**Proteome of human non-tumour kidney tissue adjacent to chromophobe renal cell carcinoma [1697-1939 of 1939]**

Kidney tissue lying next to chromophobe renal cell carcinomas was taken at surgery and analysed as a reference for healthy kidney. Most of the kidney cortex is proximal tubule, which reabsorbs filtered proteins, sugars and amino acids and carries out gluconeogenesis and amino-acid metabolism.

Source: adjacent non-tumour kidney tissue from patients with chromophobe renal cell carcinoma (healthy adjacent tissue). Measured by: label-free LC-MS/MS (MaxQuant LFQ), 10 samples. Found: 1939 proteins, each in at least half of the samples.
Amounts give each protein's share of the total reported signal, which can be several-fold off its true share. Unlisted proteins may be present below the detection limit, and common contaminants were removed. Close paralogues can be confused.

| gene name | description | abundance (ppm) | found in |
| --- | --- | --- | --- |
| CLPTM1 | Putative lipid scramblase CLPTM1 | 13 | 6/10 |
| RBM14 | RNA-binding protein 14 | 12 | 7/10 |
| RPS6KA1 | Ribosomal protein S6 kinase alpha-1 | 12 | 7/10 |
| CTBS | Di-N-acetylchitobiase | 12 | 6/10 |
| PDK3 | [Pyruvate dehydrogenase (acetyl-transferring)] kinase isozyme 3, mitochondrial | 12 | 6/10 |
| COMMD3 | COMM domain-containing protein 3 | 12 | 8/10 |
| UPF1 | Regulator of nonsense transcripts 1 | 12 | 6/10 |
| NT5C | 5'(3')-deoxyribonucleotidase, cytosolic type | 12 | 10/10 |
| MTTP | Microsomal triglyceride transfer protein large subunit | 12 | 8/10 |
| OXA1L | Mitochondrial inner membrane protein OXA1L | 12 | 7/10 |
| RAB5B | Ras-related protein Rab-5B | 12 | 6/10 |
| RAB1A | Ras-related protein Rab-1A | 12 | 6/10 |
| NOMO1/NOMO3/NOMO2 | BOS complex subunit NOMO1 | 12 | 7/10 |
| MBNL1/MBNL2 | Muscleblind-like protein 1 | 12 | 10/10 |
| NDUFAF2 | NADH dehydrogenase [ubiquinone] 1 alpha subcomplex assembly factor 2 | 12 | 6/10 |
| MIPEP | Mitochondrial intermediate peptidase | 12 | 6/10 |
| GCLC | Glutamate--cysteine ligase catalytic subunit | 12 | 7/10 |
| RPL29 | Large ribosomal subunit protein eL29 | 12 | 5/10 |
| RAB11FIP5 | Rab11 family-interacting protein 5 | 12 | 7/10 |
| NFU1 | NFU1 iron-sulfur cluster scaffold homolog, mitochondrial | 12 | 6/10 |
| AIMP2 | Aminoacyl tRNA synthase complex-interacting multifunctional protein 2 | 12 | 7/10 |
| SNRPD2 | Small nuclear ribonucleoprotein Sm D2 | 11 | 9/10 |
| TNS3 | Tensin-3 | 11 | 8/10 |
| CKMT2 | Creatine kinase S-type, mitochondrial | 11 | 9/10 |
| CD47 | Leukocyte surface antigen CD47 | 11 | 7/10 |
| FBL | rRNA 2'-O-methyltransferase fibrillarin | 11 | 6/10 |
| SYNE2 | Nesprin-2 | 11 | 10/10 |
| RAB5A | Ras-related protein Rab-5A | 11 | 7/10 |
| SF3B1 | Splicing factor 3B subunit 1 | 11 | 8/10 |
| HNRNPUL1 | Heterogeneous nuclear ribonucleoprotein U-like protein 1 | 11 | 9/10 |
| PSMB5 | Proteasome subunit beta type-5 | 11 | 8/10 |
| TRIM25 | E3 ubiquitin/ISG15 ligase TRIM25 | 11 | 9/10 |
| BTF3L4 | Transcription factor BTF3 homolog 4 | 11 | 8/10 |
| RHCG | Ammonium transporter Rh type C | 11 | 6/10 |
| NQO1 | NAD(P)H dehydrogenase [quinone] 1 | 11 | 5/10 |
| NDUFB6 | NADH dehydrogenase [ubiquinone] 1 beta subcomplex subunit 6 | 11 | 6/10 |
| PTPN23 | Tyrosine-protein phosphatase non-receptor type 23 | 11 | 5/10 |
| UBE2V2 | Ubiquitin-conjugating enzyme E2 variant 2 | 11 | 6/10 |
| HACD3 | Very-long-chain (3R)-3-hydroxyacyl-CoA dehydratase 3 | 11 | 5/10 |
| BAG6 | Large proline-rich protein BAG6 | 11 | 9/10 |
| SACM1L | Phosphatidylinositol-3-phosphatase SAC1 | 11 | 9/10 |
| GHDC | GH3 domain-containing protein | 11 | 5/10 |
| GALK2 | N-acetylgalactosamine kinase | 11 | 7/10 |
| RBPMS | RNA-binding protein with multiple splicing | 11 | 8/10 |
| SURF4 | Surfeit locus protein 4 | 11 | 7/10 |
| PGAM5 | Serine/threonine-protein phosphatase PGAM5, mitochondrial | 11 | 7/10 |
| MAGED2 | Melanoma-associated antigen D2 | 11 | 5/10 |
| FUCA1 | Tissue alpha-L-fucosidase | 11 | 5/10 |
| PABPC4 | Polyadenylate-binding protein 4 | 11 | 8/10 |
| STXBP3 | Syntaxin-binding protein 3 | 11 | 8/10 |
| RANBP1 | Ran-specific GTPase-activating protein | 11 | 5/10 |
| TES | Testin | 11 | 6/10 |
| LAMTOR2 | Ragulator complex protein LAMTOR2 | 11 | 6/10 |
| SBDS | Ribosome maturation protein SBDS | 11 | 8/10 |
| CSNK2A1/CSNK2A3 | Casein kinase II subunit alpha | 11 | 7/10 |
| LTF | Lactotransferrin | 11 | 7/10 |
| BAG3 | BAG family molecular chaperone regulator 3 | 11 | 7/10 |
| CDS2 | Phosphatidate cytidylyltransferase 2 | 11 | 8/10 |
| SCO2 | Protein SCO2 homolog, mitochondrial | 11 | 8/10 |
| TMED4 | Transmembrane emp24 domain-containing protein 4 | 10 | 5/10 |
| EIF3H | Eukaryotic translation initiation factor 3 subunit H | 10 | 6/10 |
| DNAJA2 | DnaJ homolog subfamily A member 2 | 10 | 6/10 |
| LSM2 | U6 snRNA-associated Sm-like protein LSm2 | 10 | 6/10 |
| PSPC1 | Paraspeckle component 1 | 10 | 8/10 |
| FASN | Fatty acid synthase | 10 | 7/10 |
| ADPRS | ADP-ribosylhydrolase ARH3 | 10 | 8/10 |
| AIF1 | Allograft inflammatory factor 1 | 10 | 7/10 |
| SKIC8 | Superkiller complex protein 8 | 10 | 7/10 |
| PRKRA | Interferon-inducible double-stranded RNA-dependent protein kinase activator A | 10 | 8/10 |
| OXSM | 3-oxoacyl-[acyl-carrier-protein] synthase, mitochondrial | 10 | 6/10 |
| D2HGDH | D-2-hydroxyglutarate dehydrogenase, mitochondrial | 10 | 6/10 |
| HSPA4L | Heat shock 70 kDa protein 4L | 10 | 6/10 |
| DNAJC11 | DnaJ homolog subfamily C member 11 | 9.8 | 8/10 |
| PITPNA | Phosphatidylinositol transfer protein alpha isoform | 9.8 | 6/10 |
| DENR | Density-regulated protein | 9.8 | 6/10 |
| TMEM43 | Transmembrane protein 43 | 9.8 | 6/10 |
| VBP1 | Prefoldin subunit 3 | 9.8 | 6/10 |
| IGHV3-15/IGHV3-73 | Immunoglobulin heavy variable 3-15 | 9.8 | 5/10 |
| RPL10 | Large ribosomal subunit protein uL16 | 9.8 | 6/10 |
| SLC17A3 | Sodium-dependent phosphate transport protein 4 | 9.8 | 5/10 |
| PAPLN | Papilin | 9.7 | 7/10 |
| SPTB | Spectrin beta chain, erythrocytic | 9.7 | 5/10 |
| CISD2 | CDGSH iron-sulfur domain-containing protein 2 | 9.7 | 7/10 |
| ANK1 | Ankyrin-1 | 9.6 | 8/10 |
| GPRC5C | G-protein coupled receptor family C group 5 member C | 9.6 | 6/10 |
| PML | Protein PML | 9.5 | 5/10 |
| LARS2 | Leucine--tRNA ligase, mitochondrial | 9.5 | 6/10 |
| AP2M1 | AP-2 complex subunit mu | 9.4 | 7/10 |
| HSPH1 | Heat shock protein 105 kDa | 9.4 | 5/10 |
| PGM5 | Phosphoglucomutase-like protein 5 | 9.3 | 6/10 |
| BUB3 | Mitotic checkpoint protein BUB3 | 9.2 | 6/10 |
| HSD17B11 | Estradiol 17-beta-dehydrogenase 11 | 9.2 | 5/10 |
| RAB29 | Ras-related protein Rab-7L1 | 9.2 | 7/10 |
| NASP | Nuclear autoantigenic sperm protein | 9.1 | 6/10 |
| RRAS2 | Ras-related protein R-Ras2 | 9.1 | 6/10 |
| RAD23A | UV excision repair protein RAD23 homolog A | 9.1 | 6/10 |
| GCN1 | Stalled ribosome sensor GCN1 | 9.1 | 8/10 |
| GSPT1 | Eukaryotic peptide chain release factor GTP-binding subunit ERF3A | 9.1 | 6/10 |
| COMMD9 | COMM domain-containing protein 9 | 9 | 8/10 |
| ATG3 | Ubiquitin-like-conjugating enzyme ATG3 | 8.9 | 7/10 |
| PPCS | Phosphopantothenate--cysteine ligase | 8.9 | 6/10 |
| ARL6IP5 | PRA1 family protein 3 | 8.9 | 6/10 |
| DNAJB1 | DnaJ homolog subfamily B member 1 | 8.9 | 7/10 |
| FBLN5 | Fibulin-5 | 8.9 | 6/10 |
| ALCAM | CD166 antigen | 8.9 | 5/10 |
| NDUFA11 | NADH dehydrogenase [ubiquinone] 1 alpha subcomplex subunit 11 | 8.9 | 6/10 |
| RPA3 | Replication protein A 14 kDa subunit | 8.9 | 5/10 |
| PNPT1 | Polyribonucleotide nucleotidyltransferase 1, mitochondrial | 8.8 | 7/10 |
| ANXA13 | Annexin A13 | 8.8 | 6/10 |
| L3HYPDH | Trans-3-hydroxy-L-proline dehydratase | 8.7 | 8/10 |
| ABCB1 | ATP-dependent translocase ABCB1 | 8.7 | 7/10 |
| MYG1 | MYG1 exonuclease | 8.6 | 6/10 |
| KYNU | Kynureninase | 8.6 | 6/10 |
| SNCA | Alpha-synuclein | 8.6 | 6/10 |
| ITPA | Inosine triphosphate pyrophosphatase | 8.5 | 5/10 |
| FDX1 | Adrenodoxin, mitochondrial | 8.5 | 5/10 |
| IMPDH2 | Inosine-5'-monophosphate dehydrogenase 2 | 8.5 | 6/10 |
| DYNC1LI1 | Cytoplasmic dynein 1 light intermediate chain 1 | 8.5 | 5/10 |
| MGLL | Monoglyceride lipase | 8.4 | 6/10 |
| UBE2M | NEDD8-conjugating enzyme Ubc12 | 8.3 | 7/10 |
| ABI1 | Abl interactor 1 | 8.3 | 6/10 |
| MYO7B | Unconventional myosin-VIIb | 8.2 | 6/10 |
| PDCD10 | Programmed cell death protein 10 | 8.1 | 6/10 |
| IGLV3-25/IGLV3-27 | Immunoglobulin lambda variable 3-25 | 8.1 | 5/10 |
| UBA2 | SUMO-activating enzyme subunit 2 | 8.1 | 6/10 |
| SNCG | Gamma-synuclein | 8.1 | 5/10 |
| LCN2 | Neutrophil gelatinase-associated lipocalin | 8.1 | 5/10 |
| PLPP3 | Phospholipid phosphatase 3 | 7.9 | 6/10 |
| PPP1R21 | Protein phosphatase 1 regulatory subunit 21 | 7.9 | 7/10 |
| GMPPB | Mannose-1-phosphate guanylyltransferase catalytic subunit beta | 7.8 | 7/10 |
| SEC23B | Protein transport protein Sec23B | 7.8 | 7/10 |
| MT-ND4 | NADH-ubiquinone oxidoreductase chain 4 | 7.7 | 7/10 |
| SF3A3 | Splicing factor 3A subunit 3 | 7.7 | 9/10 |
| ARFIP1 | Arfaptin-1 | 7.7 | 5/10 |
| NSF | Vesicle-fusing ATPase | 7.6 | 7/10 |
| ACTL6A | Actin-like protein 6A | 7.6 | 6/10 |
| HCFC1 | Host cell factor 1 | 7.4 | 6/10 |
| KLC2 | Kinesin light chain 2 | 7.4 | 7/10 |
| PTGR3 | Prostaglandin reductase 3 | 7.4 | 7/10 |
| MRPL46 | Large ribosomal subunit protein mL46 | 7.3 | 7/10 |
| PSMB7 | Proteasome subunit beta type-7 | 7.3 | 7/10 |
| MCAT | Malonyl-CoA-acyl carrier protein transacylase, mitochondrial | 7.2 | 5/10 |
| IDH3G | Isocitrate dehydrogenase [NAD] subunit gamma, mitochondrial | 7.2 | 5/10 |
| PLCG2 | 1-phosphatidylinositol 4,5-bisphosphate phosphodiesterase gamma-2 | 7.2 | 9/10 |
| GFUS | GDP-L-fucose synthase | 7.2 | 7/10 |
| FKBP5 | Peptidyl-prolyl cis-trans isomerase FKBP5 | 7 | 5/10 |
| SRRT | Serrate RNA effector molecule homolog | 6.9 | 8/10 |
| SUN2 | SUN domain-containing protein 2 | 6.9 | 5/10 |
| SGTA | Small glutamine-rich tetratricopeptide repeat-containing protein alpha | 6.8 | 6/10 |
| EEFSEC | Selenocysteine-specific elongation factor | 6.8 | 7/10 |
| C1QB | Complement C1q subcomponent subunit B | 6.7 | 6/10 |
| ENSA | Alpha-endosulfine | 6.7 | 5/10 |
| BTD | Biotinidase | 6.7 | 6/10 |
| MAP2K1 | Dual specificity mitogen-activated protein kinase kinase 1 | 6.7 | 5/10 |
| KLC4 | Kinesin light chain 4 | 6.7 | 8/10 |
| S100A16 | Protein S100-A16 | 6.7 | 7/10 |
| L1CAM | Neural cell adhesion molecule L1 | 6.6 | 6/10 |
| ATP6V0A4 | V-type proton ATPase 116 kDa subunit a 4 | 6.6 | 8/10 |
| NUDT9 | ADP-ribose pyrophosphatase, mitochondrial | 6.6 | 6/10 |
| RPA2 | Replication protein A 32 kDa subunit | 6.6 | 6/10 |
| LIMS1 | LIM and senescent cell antigen-like-containing domain protein 1 | 6.5 | 5/10 |
| RAI14 | Ankycorbin | 6.5 | 8/10 |
| CPSF6 | Cleavage and polyadenylation specificity factor subunit 6 | 6.4 | 5/10 |
| ADHFE1 | Hydroxyacid-oxoacid transhydrogenase, mitochondrial | 6.3 | 5/10 |
| NUBP1 | Cytosolic Fe-S cluster assembly factor NUBP1 | 6.3 | 5/10 |
| NMT1 | Glycylpeptide N-tetradecanoyltransferase 1 | 6.2 | 6/10 |
| TCEAL3/TCEAL5 | Transcription elongation factor A protein-like 3 | 6.2 | 8/10 |
| DCTN3 | Dynactin subunit 3 | 6.2 | 5/10 |
| RARRES2 | Retinoic acid receptor responder protein 2 | 6.2 | 5/10 |
| GFPT1 | Glutamine--fructose-6-phosphate aminotransferase [isomerizing] 1 | 6.2 | 6/10 |
| GPD2 | Glycerol-3-phosphate dehydrogenase, mitochondrial | 6.1 | 5/10 |
| APPL1 | DCC-interacting protein 13-alpha | 6.1 | 5/10 |
| EFHD2 | EF-hand domain-containing protein D2 | 6.1 | 5/10 |
| PBDC1 | Protein PBDC1 | 6 | 5/10 |
| HINT3 | Adenosine 5'-monophosphoramidase HINT3 | 6 | 6/10 |
| MYH14 | Myosin-14 | 6 | 5/10 |
| FUBP3 | Far upstream element-binding protein 3 | 6 | 6/10 |
| PREP | Prolyl endopeptidase | 5.9 | 6/10 |
| NDUFAF4 | NADH dehydrogenase [ubiquinone] 1 alpha subcomplex assembly factor 4 | 5.9 | 6/10 |
| BTF3 | Transcription factor BTF3 | 5.8 | 5/10 |
| HDDC3 | Guanosine-3',5'-bis(diphosphate) 3'-pyrophosphohydrolase MESH1 | 5.7 | 5/10 |
| STAT1 | Signal transducer and activator of transcription 1-alpha/beta | 5.7 | 5/10 |
| TPSAB1/TPSB2 | Tryptase alpha/beta-1 | 5.7 | 7/10 |
| KANK2 | KN motif and ankyrin repeat domain-containing protein 2 | 5.6 | 5/10 |
| SMPDL3A | Cyclic GMP-AMP phosphodiesterase SMPDL3A | 5.6 | 5/10 |
| DPM3 | Dolichol-phosphate mannosyltransferase subunit 3 | 5.6 | 8/10 |
| DDI2 | Protein DDI1 homolog 2 | 5.6 | 6/10 |
| PSMD10 | 26S proteasome non-ATPase regulatory subunit 10 | 5.6 | 5/10 |
| SLC34A3 | Sodium-dependent phosphate transport protein 2C | 5.6 | 5/10 |
| TMED2 | Transmembrane emp24 domain-containing protein 2 | 5.5 | 6/10 |
| SAMHD1 | Deoxynucleoside triphosphate triphosphohydrolase SAMHD1 | 5.5 | 8/10 |
| DAP | Death-associated protein 1 | 5.5 | 5/10 |
| ADSL | Adenylosuccinate lyase | 5.4 | 6/10 |
| MRPS27 | Small ribosomal subunit protein mS27 | 5.3 | 7/10 |
| PUF60 | Poly(U)-binding-splicing factor PUF60 | 5.3 | 6/10 |
| GRB2 | Growth factor receptor-bound protein 2 | 5.3 | 6/10 |
| CHMP4A | Charged multivesicular body protein 4a | 5.2 | 5/10 |
| ACSS2 | Acetyl-coenzyme A synthetase, cytoplasmic | 5.2 | 6/10 |
| WDR77 | Methylosome protein WDR77 | 5.2 | 6/10 |
| SCRIB | Protein scribble homolog | 5.2 | 7/10 |
| SNTB1 | Beta-1-syntrophin | 5.2 | 7/10 |
| TM9SF3 | Transmembrane 9 superfamily member 3 | 5.1 | 5/10 |
| C1QC | Complement C1q subcomponent subunit C | 5.1 | 7/10 |
| GATD1 | Glutamine amidotransferase-like class 1 domain-containing protein 1 | 5 | 6/10 |
| PTCD3 | Small ribosomal subunit protein mS39 | 4.9 | 5/10 |
| SDCBP | Syntenin-1 | 4.8 | 5/10 |
| CNBP | CCHC-type zinc finger nucleic acid binding protein | 4.8 | 5/10 |
| CKMT1A | Creatine kinase U-type, mitochondrial | 4.8 | 5/10 |
| ABLIM1 | Actin-binding LIM protein 1 | 4.8 | 5/10 |
| PON2 | Serum paraoxonase/arylesterase 2 | 4.8 | 5/10 |
| VCAN | Versican core protein | 4.8 | 5/10 |
| TBC1D13 | TBC1 domain family member 13 | 4.7 | 5/10 |
| RPS26/RPS26P11 | Small ribosomal subunit protein eS26 | 4.7 | 6/10 |
| NUCB2 | Nucleobindin-2 | 4.7 | 6/10 |
| PGP | Glycerol-3-phosphate phosphatase | 4.6 | 5/10 |
| DAP3 | Small ribosomal subunit protein mS29 | 4.6 | 5/10 |
| HGS | Hepatocyte growth factor-regulated tyrosine kinase substrate | 4.6 | 5/10 |
| GPS1 | COP9 signalosome complex subunit 1 | 4.5 | 5/10 |
| PLEKHA6 | Pleckstrin homology domain-containing family A member 6 | 4.5 | 6/10 |
| ADSS1 | Adenylosuccinate synthetase isozyme 1 | 4.4 | 5/10 |
| EIF4G2 | Eukaryotic translation initiation factor 4 gamma 2 | 4.2 | 5/10 |
| HM13 | Signal peptide peptidase | 4.2 | 5/10 |
| PECAM1 | Platelet endothelial cell adhesion molecule | 4.2 | 5/10 |
| SNRPC | U1 small nuclear ribonucleoprotein C | 4 | 5/10 |
| SNX18 | Sorting nexin-18 | 4 | 5/10 |
| CES1 | Liver carboxylesterase 1 | 3.9 | 6/10 |
| MRPS6 | Small ribosomal subunit protein bS6m | 3.9 | 6/10 |
| PEX19 | Peroxisomal biogenesis factor 19 | 3.8 | 5/10 |
| ENPP6 | Glycerophosphocholine cholinephosphodiesterase ENPP6 | 3.8 | 6/10 |
| SFRP1 | Secreted frizzled-related protein 1 | 3.8 | 5/10 |
| POLR2E | DNA-directed RNA polymerases I, II, and III subunit RPABC1 | 3.7 | 5/10 |
| DIAPH1 | Protein diaphanous homolog 1 | 3.6 | 6/10 |
| MANF | Mesencephalic astrocyte-derived neurotrophic factor | 3.4 | 5/10 |
| HCLS1 | Hematopoietic lineage cell-specific protein | 3.3 | 5/10 |
| SLC12A3 | Solute carrier family 12 member 3 | 3.3 | 5/10 |
| CHL1 | Neural cell adhesion molecule L1-like protein | 3.3 | 6/10 |
| HOOK1 | Protein Hook homolog 1 | 3.2 | 5/10 |
| LBP | Lipopolysaccharide-binding protein | 3.2 | 5/10 |
| GNAI1 | Guanine nucleotide-binding protein G(i) subunit alpha-1 | 3.2 | 5/10 |
| ATP6V0D2 | V-type proton ATPase subunit d 2 | 2.9 | 8/10 |
| PPL | Periplakin | 2.5 | 9/10 |
| STX4 | Syntaxin-4 | 2.3 | 5/10 |
| STIM1 | Stromal interaction molecule 1 | 2 | 5/10 |